# Arabidopsis thaliana FD2 Ferredoxin-2, chloroplastic [P16972]

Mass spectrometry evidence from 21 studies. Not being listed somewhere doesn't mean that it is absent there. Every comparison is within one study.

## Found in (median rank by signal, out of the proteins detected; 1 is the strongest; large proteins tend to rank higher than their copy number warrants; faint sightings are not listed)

* leaf — rank 330 of 3100 (6 studies, 32 to 1600)
* rosette — rank 270 of 1600 (3 studies, 140 to 320)
* seedling — rank 940 of 5600 (6 studies, 180 to 1700)
* whole plant — rank 1700 of 8500 (2 studies, 320 to 3200)
* seedling (Arabidopsis thaliana with Actinacidiphila cocklensis) — rank 1600 of 2400 (1 study)

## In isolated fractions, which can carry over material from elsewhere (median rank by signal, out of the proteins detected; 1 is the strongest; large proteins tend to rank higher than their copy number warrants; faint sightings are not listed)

* leaf, soluble fraction — rank 18 of 790 (1 study)
* hypocotyl, cytosol — rank 390 of 1700 (1 study)
* shoot, thylakoids — rank 540 of 2600 (1 study)

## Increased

* whole seedlings of Arabidopsis thaliana Col-0 grown 3 days in the dark; 72 h white light vs 0 h (etiolated): 4.4-fold (n=3)
* whole seedlings of Arabidopsis thaliana Col-0 grown 3 days in the dark; 96 h white light vs 0 h (etiolated): 5.7-fold (n=3)
* Arabidopsis thaliana Col-0 seedlings grown in liquid culture; 1 µM Br-2',3'-cAMP vs mock, 30 min: 2.9-fold (n=4)
* Arabidopsis thaliana Col-0 plants; carbon starvation vs control with carbon: 1.8-fold (n=4)

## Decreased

* rosette leaves of hydroponically grown Arabidopsis thaliana Col-0 plants; iron deficiency vs control: 20-fold (n=4)
* rosette leaves of hydroponically grown Arabidopsis thaliana Col-0 plants; simultaneous copper and iron deficiency vs control: 14-fold (n=4)
* leaves of 5-week-old Arabidopsis thaliana Col-0 plants; 8 h high light vs normal light: 6.3-fold (n=4)
* axenic Arabidopsis thaliana seedlings grown in vitro for 24 days; chs5 mutant vs Col-0 wild type, both mock-inoculated: 2.8-fold (n=3)
* Arabidopsis thaliana Col-0 plants; nitrogen starvation vs control with nitrogen: 1.5-fold (n=4)
* Arabidopsis thaliana plants; carbon starvation vs control with carbon, in atg5 knockout: 1.9-fold (n=4)
* Arabidopsis thaliana plants; nitrogen starvation vs control with nitrogen, in atg5 knockout: 3.3-fold (n=4)
* Arabidopsis thaliana plants; nitrogen starvation vs control with nitrogen, in atg7 knockout: 2.9-fold (n=4)
* Arabidopsis thaliana plants; nitrogen starvation vs control with nitrogen, in atg8 nine-gene mutant: 3.3-fold (n=4)